## Arabidopsis thaliana ETFB Electron transfer flavoprotein subunit beta, mitochondrial

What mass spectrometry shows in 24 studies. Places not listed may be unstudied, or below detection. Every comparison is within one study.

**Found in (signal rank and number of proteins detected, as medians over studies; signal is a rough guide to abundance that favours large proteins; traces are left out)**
* cultured cells; rank 1200 of 3500 (3 studies, 1100 to 2800)
* cell suspension culture; rank 1400 of 4800 (1 study)
* shoot; rank 1900 of 6100 (2 studies, 1900 to 2000)
* leaf; rank 1700 of 3700 (3 studies, 1100 to 2700)
* root; rank 2700 of 7100 (4 studies, 2500 to 3200)
* seedling; rank 2900 of 6100 (5 studies, 2100 to 3200)
* seed; rank 3300 of 7800 (1 study)

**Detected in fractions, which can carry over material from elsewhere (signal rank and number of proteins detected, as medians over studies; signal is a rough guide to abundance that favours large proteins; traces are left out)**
* cell suspension culture, soluble fraction; rank 700 of 6000 (1 study)

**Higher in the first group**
* pNHP1 line vs wild type — leaves of 28-day-old Arabidopsis thaliana plants — 2× (n=3)
* pNHP2 line vs wild type — leaves of 28-day-old Arabidopsis thaliana plants — 1.5× (n=3)
* Cvi-0 vs Col-0, imbibed seeds, monosomal fraction — seeds of Arabidopsis thaliana accession Cvi-0 vs seeds of Arabidopsis thaliana accession Col-0 — 2.2× (n=3)
* nitrogen starvation vs control with nitrogen — Arabidopsis thaliana Col-0 plants — 1.8× (n=4)
* carbon starvation vs control with carbon, in atg5 knockout — Arabidopsis thaliana plants — 2.3× (n=4)
* nitrogen starvation vs control with nitrogen, in atg5 knockout — Arabidopsis thaliana plants — 1.7× (n=4)
* nitrogen starvation vs control with nitrogen, in atg7 knockout — Arabidopsis thaliana plants — 1.9× (n=4); this study has 2 more such comparisons

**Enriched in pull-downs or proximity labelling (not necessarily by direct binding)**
* IMTACT affinity-purified vs crude mitochondrial fraction, flower buds — mitochondria from flower buds of Arabidopsis thaliana expressing the IMTACT construct — 2.1× (n=4)
* mtIF3-HA pull-down vs wild-type control pull-down — anti-HA pull-downs from mitochondria purified from Arabidopsis thaliana — quantified only in mtIF3-HA (n=2)
* MTF BirA mitochondrial pull-down vs wild-type control pull-down — streptavidin pull-downs of mitochondria from Arabidopsis thaliana root cell cultures — 2.3× (n=3)
* mRACE pull-down of MTF-labelled mitochondria vs wild-type negative control, root cultures — mRACE affinity purifications from Arabidopsis thaliana root cultures — 2.8× (n=3)